Metabolites identified in the Pseudomonas aeruginosa cystic fibrosis isolate nmFLRO1 in mucin-containing artificial sputum medium

The cystic fibrosis clinical isolate nmFLRO1 of Pseudomonas aeruginosa was cultured for 48 hours in SCFM2 artificial sputum medium made with dialyzed bovine submaxillary mucin. Extracts were analysed by C18 LC-MS/MS in positive ion mode, and compounds were identified by matching their fragmentation spectra to libraries. The species signals through alkyl-quinolones: HHQ is hydroxylated to give PQS (2-heptyl-3-hydroxy-4-quinolone).

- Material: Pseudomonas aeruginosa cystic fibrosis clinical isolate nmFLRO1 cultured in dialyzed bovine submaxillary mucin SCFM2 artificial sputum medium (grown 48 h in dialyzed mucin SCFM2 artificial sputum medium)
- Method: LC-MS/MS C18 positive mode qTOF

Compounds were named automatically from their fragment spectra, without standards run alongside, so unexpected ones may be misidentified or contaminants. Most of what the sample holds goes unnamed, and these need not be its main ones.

- 2-Heptyl-3-hydroxy-4(1H)-quinolone
- HHQ
- Phenazine-1-carboxamide
- Pyocyanin

Both HHQ and its hydroxylated product PQS were matched here, which points to an active Pseudomonas quinolone signal pathway. The phenazines pyocyanin and phenazine-1-carboxamide were also identified. Only one culture was analysed.